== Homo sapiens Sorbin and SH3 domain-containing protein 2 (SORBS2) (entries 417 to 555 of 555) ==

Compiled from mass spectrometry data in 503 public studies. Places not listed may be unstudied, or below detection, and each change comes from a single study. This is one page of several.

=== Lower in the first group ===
* differentiated epithelial cells of human colon organoids grown in vitro vs stem cells of human colon organoids grown in vitro | differentiated cells vs stem cells | 2.1x (n=3)
* colorectal adenocarcinoma tissue of colorectal cancer patients vs colonic mucosa of colorectal cancer patients | colorectal adenocarcinoma vs matched benign colonic mucosa | 3.6x (n=15)
* human neural stem cells differentiated in culture for 14 days vs human neural stem cells in culture | 14 days of differentiation (PBS) vs undifferentiated | 2.3x (n=3)
* human neocortex-derived neuroepithelial stem cell cultures | 60 days of differentiation vs undifferentiated stem cells | 3.6x (n=3)
* human neocortex-derived neuroepithelial stem cell cultures | 90 days of differentiation vs undifferentiated stem cells | 3.1x (n=3)
* adipocytes differentiated in culture from stromal vascular fraction cells of human subcutaneous adipose tissue | rosiglitazone vs solvent control | 3.5x (n=7)
* microdissected parenchymal regions of pancreas from pancreatic ductal adenocarcinoma patients | neoplastic parenchyma vs histologically healthy acinar parenchyma | 3.8x (n=9)
* laser-microdissected epithelial cells from human fallopian tube lesions and high-grade serous carcinoma | invasive carcinoma vs FOXJ1-negative epithelium | 2.5x (n=6)
* patient-derived GNS166 glioma stem cells cultured as adherent neural stem cell cultures | 5 µM FRB44 vs untreated | 1.6x (n=4)
* patient-derived GNS166 glioma stem cells cultured as adherent neural stem cell cultures | 5 µM FRB56 vs untreated | 1.8x (n=4)
* 3D spheroids of primary human hepatocytes | serum-free substitute vs fetal bovine serum at seeding, 1 week culture | 1.9x (n=4)
* 3D spheroids of primary human hepatocytes | serum-free substitute vs fetal bovine serum at seeding, 2 weeks culture | 1.7x (n=4)
* 3D spheroids of primary human hepatocytes | serum-free substitute vs fetal bovine serum at seeding, 3 weeks culture | 1.9x (n=4)
* H9 human embryonic stem cells differentiating into induced neurons by NGN2 induction | day 1 vs day 0 of neuronal differentiation | 1.4x (n=2)
* H9 human embryonic stem cells differentiating into induced neurons by NGN2 induction | day 2 vs day 0 of neuronal differentiation | 3.6x (n=2)
* human iPSC-derived cells carrying doxycycline-inducible NGN2, cultured feeder-free | day 7 of neuronal induction vs undifferentiated iPSCs | 2.1x (n=3)
* human iPSC-derived cells carrying doxycycline-inducible NGN2, cultured feeder-free | day 14 of neuronal induction vs undifferentiated iPSCs | 2.7x (n=3)
* infrarenal abdominal aorta tissue from human adults | aneurysm tissue without thrombus vs control aorta | 8.6x (n=5)
* human iPSC-derived cardiomyocytes | day 60 vs day 5 of maturation, cTnC D65A mutant | 2.9x (n=3)
* human induced pluripotent stem cells differentiated into keratinocytes in culture | day 17 of differentiation vs day 0 | 2.8x (n=5)
* human Ff-I01 iPSCs differentiated into hepatocyte-like cells in 2D culture | day 4 of differentiation vs day 0 iPSCs | 1.7x (n=2)
* human Ff-I01 iPSCs differentiated into hepatocyte-like cells in 2D culture | day 7 of differentiation vs day 0 iPSCs | 1.9x (n=3)
* liver tissue from patients with hepatocellular carcinoma | hepatocellular carcinoma tumor vs adjacent non-tumor tissue | 2.5x (n=124)
* liver tissue of hepatocellular carcinoma patients | hepatocellular carcinoma tumor vs matched adjacent non-tumor tissue | 2.7x (n=8)
* liver tissue of patients with metastatic colorectal cancer vs colon tissue of patients with metastatic colorectal cancer | liver metastasis vs normal adjacent colon mucosa | 8.5x (n=4)
* formalin-fixed paraffin-embedded liver tissue from patients with hepatocellular carcinoma | lymphocyte-rich hepatocellular carcinoma vs adjacent normal tissue | 1.9x (n=13)
* immune cell-depleted cell pellets (tumor, hepatocyte and stromal cells) from liver tissue of patients with hepatocellular carcinoma | hepatocellular carcinoma tumor vs adjacent non-tumorous liver | 1.9x (n=29)
* human LNCaP cells grown in charcoal-stripped serum medium | 10 nM R1881 vs ethanol vehicle | quantified only in vehicle (n=3)
* lung tissue of non-small cell lung cancer patients | lung tumor vs normal tumor-adjacent tissue | 1.9x (n=25)
* early-stage non-small cell lung cancer tumours | squamous cell carcinoma vs adenocarcinoma | 1.8x (n=32)
* early-stage non-small cell lung cancer tumours | large cell carcinoma vs adenocarcinoma | 1.6x (n=22)
* formalin-fixed paraffin-embedded pancreas tissue from people | acinar cell carcinoma vs normal | 3.5x (n=9)
* formalin-fixed paraffin-embedded pancreas tissue from people | pancreatoblastoma vs normal | 5.1x (n=9)
* formalin-fixed paraffin-embedded pancreas tissue from people | pancreatic ductal adenocarcinoma vs normal | 3.1x (n=9)
* pancreatic cells differentiated in vitro from human embryonic stem cell line HUES8 | day 59 duct-like organoids vs day 13 pancreatic progenitors | 1.9x (n=3)
* prostate tissue from men after radical prostatectomy | prostate cancer (all five grades pooled) vs benign prostatic hyperplasia | 1.9x (n=5)
* laser-microdissected cells from formalin-fixed prostate tissue of a patient with signet ring cell carcinoma | signet ring carcinoma cells vs non-cancerous epithelial cells | 2.6x (n=3)
* primary proximal tubular epithelial cells cultured from human kidney | hypoxia (1% O2, 24 h) vs normoxia (20% O2, 24 h) | 1.3x (n=3)
* human induced pluripotent stem cell-derived retinal pigment epithelium monolayers | 48 h after enzymatic dissociation vs undissociated monolayer | 1.4x (n=3)
* human RPE1 cells arrested in G1 with palbociclib | enlarged cells vs contact-inhibited cells, both in palbociclib for 6 days | 2.7x (n=3)
* full-thickness skin biopsies from leg wounds of healthy older adults | 2 days after wounding vs 1 day after wounding | 1.7x (n=14)
* full-thickness skin biopsies from leg wounds of healthy older adults | 7 days after wounding vs 1 day after wounding | 2.5x (n=14)
* human SK-MEL-239 BRAF V600E melanoma cells | KSR1 knockout vs parental | 4.6x (n=3)
* human SK-N-BE2 neuroblastoma cells | VZV infection (48 h) vs uninfected | 1.6x (n=12)
* human pluripotent stem cells differentiating into cerebral organoids | 4 days vs 0 min of differentiation | 2.2x (n=4)
* human pluripotent stem cells differentiating into cerebral organoids | 8 days vs 0 min of differentiation | 1.9x (n=4)
* human SUM159 breast cancer cells | MZ1-resistant vs parental | 4.7x (n=4)
* chromatin fraction of human U2OS ARH3 knockout cells | olaparib vs DMSO, both ARH3 knockout with 90 min H2O2 | 1.5x (n=4)
* human UM-Chor1 chordoma cells expressing Cas9 | TBXT-inhibiting DARPin D4 vs control DARPin E3_5, both with non-targeting sgRNA | 2.8x (n=3)
* human UM-Chor1 chordoma cells expressing Cas9 | TBXT-inhibiting DARPin D4 vs control DARPin E3_5, both with IGFBP3 knockout | 2.6x (n=3)
* uterine fibroid tissue from women undergoing surgery vs uterine myometrium tissue from women undergoing surgery for uterine fibroids | fibroid vs myometrium | 1.5x (n=39)
* tissue-engineered human veins | reconditioning with whole blood vs decellularized | 1.4x (n=15)

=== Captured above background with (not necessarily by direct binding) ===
* streptavidin pull-downs from human Hep3B hepatocellular carcinoma cells expressing doxycycline-induced BirA-tagged proteins | BirA-alpha-catenin pull-down vs BirA empty vector | quantified only in BirA-CTNNA1 (n=4)
* anti-AAK1 immunoprecipitates from human hTERT RPE1 cells | anti-AAK1 IP from wild-type vs AAK1 knockout cells | 9.3x (n=4)
* anti-TBX5 pull-downs from nuclear extracts of human iPSC-derived cardiac progenitors | anti-TBX5 pull-down vs control | quantified only in TBX5 (n=3)

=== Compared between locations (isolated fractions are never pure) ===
* guanidine-HCl extracts of thoracic aortic aneurysm tissue from patients | anion exchange late peak vs protein extract | 3.3x lower (n=3)
* guanidine-HCl extracts of thoracic aortic aneurysm tissue from patients | anion exchange early peak vs protein extract | 2.7x lower (n=3)
* cortical brain tissue of healthy adult humans | isolated cerebral vessels vs bulk cortical tissue | 17x higher (n=4)
* Homo sapiens | foreskin fibroblasts vs H9 embryonic stem cells | 1.8x lower (n=3)
* Homo sapiens | immortalized HCMEC/D3 cells vs primary HBMVEC | 1.5x lower (n=3)
* Homo sapiens | hepatic stellate cells vs hepatocytes | 31x lower (n=3)
* Homo sapiens | HLE cells vs PH5CH hepatocytes | 50x lower (n=3)
* Homo sapiens | KURAMOCHI vs OVSAHO cells | quantified only in KURAMOCHI (n=6)
* Homo sapiens | KURAMOCHI vs NIHOVCAR3 cells | quantified only in KURAMOCHI (n=6)
* Homo sapiens | liver sinusoidal endothelial cells vs hepatocytes | 11x lower (n=3)
* human neural stem cells | nucleus vs whole cell input | 2.9x higher (n=4)
* human neural stem cells | nucleus vs cytosol | 5.1x higher (n=4)
* Homo sapiens | ductal organoids vs exocrine tissue | 10x lower (n=2)
* Homo sapiens | islets vs exocrine tissue, non-pregnant | 2.1x lower (n=6)
* Homo sapiens | fibroblast-like synoviocytes vs mesenchymal stromal cells | 5.2x lower (n=5)

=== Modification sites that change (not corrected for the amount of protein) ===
* K875 ubiquitylation (GlyGly on lysine) (O94875): left atrial appendage tissue of patients undergoing cardiac valve surgery | atrial fibrillation vs sinus rhythm | 1.8x higher (n=3)
* S1015 phosphorylation (O94875): differentiated human SGBS adipocytes at day 12 | 2 µM rosiglitazone vs solvent control | 2.2x lower (n=4)
* S1017 phosphorylation (O94875): left ventricle myocardium of adult humans | advanced heart failure vs non-failing control | 2.7x higher (n=8)
* S1017 phosphorylation (O94875): differentiated human SGBS adipocytes at day 12 | 2 µM rosiglitazone vs solvent control | 3x lower (n=4)
* S1018 phosphorylation (O94875): differentiated human SGBS adipocytes at day 12 | 2 µM rosiglitazone vs solvent control | quantified only in solvent (n=4)
* S1018 phosphorylation (O94875): differentiated human SGBS adipocytes at day 12 vs human SGBS preadipocytes | differentiated adipocytes (solvent) vs preadipocytes | 2.3x higher (n=4)
* S154 phosphorylation (O94875): human BL-2 Burkitt lymphoma cells | 30 min anti-IgM stimulation vs unstimulated, both with DMSO solvent | 1.5x higher (n=2)
* S154 phosphorylation (O94875): human PANC-1 pancreatic carcinoma cells | vvDD-IL2 vaccinia virus infection vs mock | 1.3x higher (n=4)
* S154 phosphorylation (O94875): human pluripotent stem cells differentiating into cerebral organoids | 4 days vs 0 min of differentiation | 2.3x lower (n=4)
* S157 phosphorylation (O94875): human U251 glioblastoma cells | 10 µM ALGERNON (72 h) vs untreated | 2.5x higher (n=4)
* S166 phosphorylation (O94875): left ventricle myocardium of adult humans | advanced heart failure vs non-failing control | 2.2x higher (n=8)
* S166 phosphorylation (O94875): differentiated human SGBS adipocytes at day 12 | 2 µM rosiglitazone vs solvent control | 2.8x lower (n=4)
* S166 phosphorylation (O94875): differentiated human SGBS adipocytes at day 12 vs human SGBS preadipocytes | differentiated adipocytes (solvent) vs preadipocytes | 2.4x higher (n=4)
* S166 phosphorylation (O94875): human pluripotent stem cells differentiating into cerebral organoids | 4 days vs 0 min of differentiation | 2.1x lower (n=4)
* S166 phosphorylation (O94875): human pluripotent stem cells differentiating into cerebral organoids | 8 days vs 0 min of differentiation | 1.8x lower (n=4)
* S166 phosphorylation (O94875): human U251 glioblastoma cells | 10 µM L41 (72 h) vs untreated | 3x lower (n=4)
* S230 phosphorylation (O94875): human cardiac myocytes (HCM) in culture | 10% serum (10 min) vs untreated | 2.4x higher (n=4)
* S230 phosphorylation (O94875): human DLD-1 cells | 10% serum (10 min) vs untreated | 2.2x higher (n=4)
* S230 phosphorylation (O94875): differentiated human SGBS adipocytes at day 12 | 2 µM rosiglitazone vs solvent control | 4.1x lower (n=4)
* S235 phosphorylation (O94875): human cardiac myocytes (HCM) in culture | 10% serum (10 min) vs untreated | 9x lower (n=4)
* S245 phosphorylation (O94875): differentiated human SGBS adipocytes at day 12 | 2 µM rosiglitazone vs solvent control | 2.6x lower (n=4)
* S248 phosphorylation (O94875): human cardiac myocytes (HCM) in culture | 10% serum (10 min) vs untreated | 1.8x lower (n=4)
* S248 phosphorylation (O94875): human ML-1 cells | 10% serum (10 min) vs untreated | 1.9x lower (n=4)
* S259 phosphorylation (O94875): human coronary artery endothelial cells in culture | VEGFA (5 min) vs untreated | 1.9x higher (n=4)
* S259 phosphorylation (O94875): human coronary artery endothelial cells in culture | VEGFA (15 min) vs untreated | 2x higher (n=4)
* S259 phosphorylation (O94875): differentiated human SGBS adipocytes at day 12 | 2 µM rosiglitazone vs solvent control | 2.7x lower (n=4)
* S259 phosphorylation (O94875): differentiated human SGBS adipocytes at day 12 vs human SGBS preadipocytes | differentiated adipocytes (solvent) vs preadipocytes | 2.1x higher (n=4)
* S259 phosphorylation (O94875): human pluripotent stem cells differentiating into cerebral organoids | 4 days vs 0 min of differentiation | 2.6x lower (n=4)
* S259 phosphorylation (O94875): human pluripotent stem cells differentiating into cerebral organoids | 8 days vs 0 min of differentiation | 1.6x lower (n=4)
* S259 phosphorylation (O94875): human SW-480 colorectal adenocarcinoma cells | LB-100 (4 µM, 12 h) vs untreated | 2x higher (n=4)
* S259 phosphorylation (O94875): human U251 glioblastoma cells | 10 µM L41 (72 h) vs untreated | 1.8x lower (n=4)
* S278 phosphorylation (O94875): left ventricle myocardium of adult humans | advanced heart failure vs non-failing control | 1.6x higher (n=8)
* S278 phosphorylation (O94875): human RPE1 epithelial cells | DYRK1B-SFB overexpression (doxycycline, 36 h) vs DYRK1B control line | 1.5x higher (n=2)
* S278 phosphorylation (O94875): human pluripotent stem cells differentiating into cerebral organoids | 4 days vs 0 min of differentiation | 4.2x lower (n=4)
* S278 phosphorylation (O94875): human pluripotent stem cells differentiating into cerebral organoids | 8 days vs 0 min of differentiation | 3.2x lower (n=4)
* S298 phosphorylation (O94875): human 59M ovarian cancer cells | CT45 siRNA vs control siRNA, untreated | 1.6x higher (n=4)
* S298 phosphorylation (O94875): human 59M ovarian cancer cells | CT45 siRNA vs control siRNA, carboplatin | 1.5x higher (n=4)
* S298 phosphorylation (O94875): human cardiac organoids derived from pluripotent stem cells in culture | mavacamten vs DMSO control | 3.9x lower (n=4)
* S298 phosphorylation (O94875): human RPE1 epithelial cells | DYRK1B-SFB overexpression (doxycycline, 36 h) vs DYRK1B control line | 1.9x higher (n=2)
* S298 phosphorylation (O94875): human RPE-1 retinal pigment epithelial cells | kinase-dead DYRK1A(K188R)-SFB vs wild-type DYRK1A-SFB overexpression | 1.8x lower (n=4)
* S298 phosphorylation (O94875): human U251 glioblastoma cells | 10 µM L41 (72 h) vs untreated | 2.7x lower (n=4)
* S299 phosphorylation (O94875): human 59M ovarian cancer cells | CT45 siRNA vs control siRNA, carboplatin | quantified only in siCT45 carboplatin (n=4)
* S299 phosphorylation (O94875): human OVCAR5 ovarian cancer cells | cisplatin for 24 h vs untreated, V5-CT45 cells | 2.9x higher (n=4)
* S299 phosphorylation (O94875): human RPE-1 retinal pigment epithelial cells | DYRK1A(WT)-SFB overexpression vs parental | 2.7x higher (n=4)
* S299 phosphorylation (O94875): human RPE-1 retinal pigment epithelial cells | kinase-dead DYRK1A(K188R)-SFB vs wild-type DYRK1A-SFB overexpression | 3.5x lower (n=4)
* S299 phosphorylation (O94875): human pluripotent stem cells differentiating into cerebral organoids | 4 days vs 0 min of differentiation | 2.5x lower (n=4)
* S299 phosphorylation (O94875): human pluripotent stem cells differentiating into cerebral organoids | 8 days vs 0 min of differentiation | 2.1x lower (n=4)
* S302 phosphorylation (O94875): human cardiac organoids derived from pluripotent stem cells in culture | mavacamten vs DMSO control | 3.9x lower (n=4)
* S302 phosphorylation (O94875): human OVCAR5 ovarian cancer cells | cisplatin for 24 h vs untreated, V5-CT45 cells | 6.4x higher (n=4)
* S302 phosphorylation (O94875): human RPE1 epithelial cells | DYRK1B-SFB overexpression (doxycycline, 36 h) vs DYRK1B control line | 1.4x higher (n=2)
* S302 phosphorylation (O94875): human RPE-1 retinal pigment epithelial cells | kinase-dead DYRK1A(K188R)-SFB vs wild-type DYRK1A-SFB overexpression | 2x lower (n=4)
* S302 phosphorylation (O94875): differentiated human SGBS adipocytes at day 12 vs human SGBS preadipocytes | differentiated adipocytes (solvent) vs preadipocytes | 16x lower (n=4)
* S302 phosphorylation (O94875): human pluripotent stem cells differentiating into cerebral organoids | 4 days vs 0 min of differentiation | 2x lower (n=4)
* S302 phosphorylation (O94875): human pluripotent stem cells differentiating into cerebral organoids | 8 days vs 0 min of differentiation | 1.7x lower (n=4)
* S302 phosphorylation (O94875): human SW-480 colorectal adenocarcinoma cells | LB-100 (4 µM, 12 h) vs untreated | 1.8x lower (n=4)
* S304 phosphorylation (O94875): human RPE-1 retinal pigment epithelial cells | kinase-dead DYRK1A(K188R)-SFB vs wild-type DYRK1A-SFB overexpression | 1.8x lower (n=4)
* S841 phosphorylation (O94875): left ventricle myocardium of adult humans | advanced heart failure vs non-failing control | 2.2x higher (n=8)
* S844 phosphorylation (O94875): left ventricle myocardium of adult humans | advanced heart failure vs non-failing control | 1.8x higher (n=8)
* S879 phosphorylation (O94875): left ventricle myocardium of adult humans | advanced heart failure vs non-failing control | 2.3x higher (n=8)
* T1091 phosphorylation (O94875): human BL-2 Burkitt lymphoma cells | 30 min anti-IgM stimulation vs unstimulated, both with DMSO solvent | 2x higher (n=2)
* T277 phosphorylation (O94875): human RPE1 epithelial cells | DYRK1B-SFB overexpression (doxycycline, 36 h) vs DYRK1B control line | 1.8x higher (n=2)
* T277 phosphorylation (O94875): differentiated human SGBS adipocytes at day 12 | 2 µM rosiglitazone vs solvent control | 2.9x lower (n=4)
* T277 phosphorylation (O94875): differentiated human SGBS adipocytes at day 12 vs human SGBS preadipocytes | differentiated adipocytes (solvent) vs preadipocytes | 3.3x higher (n=4)
* T277 phosphorylation (O94875): human pluripotent stem cells differentiating into cerebral organoids | 4 days vs 0 min of differentiation | 3.6x lower (n=4)
* T277 phosphorylation (O94875): human pluripotent stem cells differentiating into cerebral organoids | 8 days vs 0 min of differentiation | 2.9x lower (n=4)
* T277 and/or S278 phosphorylation (O94875): human 5637 bladder cancer cells | hypoxia and glucose deprivation vs normoxia and glucose-replete | 2.3x lower (n=3)
* T860 phosphorylation (O94875): left ventricle myocardium of adult humans | advanced heart failure vs non-failing control | 2.3x higher (n=8)
* T860 phosphorylation (O94875): human retinal pigment epithelial cells | okadaic acid vs untreated | 1.6x lower (n=3)
* T983 and/or S992 and/or Y993 phosphorylation (O94875): human SW-480 colorectal adenocarcinoma cells | LB-100 (4 µM, 12 h) vs untreated | 2x higher (n=4)